LOC552283, glutathione transferase, Apis mellifera

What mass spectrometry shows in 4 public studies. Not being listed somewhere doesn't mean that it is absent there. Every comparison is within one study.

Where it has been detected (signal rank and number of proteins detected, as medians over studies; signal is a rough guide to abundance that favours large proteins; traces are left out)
* sperm — no. 27 of 3400 (1 study)
* whole body — no. 38 of 1700 (1 study)
* venom — no. 160 of 260 (2 studies, 37 to 290)